Title: ACB1, Long-chain fatty acid transporter in Candida albicans [A0A1D8PQN3]

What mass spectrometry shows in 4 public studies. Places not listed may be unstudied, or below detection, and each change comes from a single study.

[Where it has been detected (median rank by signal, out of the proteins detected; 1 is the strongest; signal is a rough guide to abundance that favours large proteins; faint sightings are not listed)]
cultured cells [rank 210 of 3600 (3 studies, 57 to 910)]
bone marrow-derived macrophages (Mus musculus with Candida albicans) [rank 2600 of 9300 (1 study)]

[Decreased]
Candida albicans SC5314 cells; Spider medium vs YNB minimal medium: 3.3× (n=4)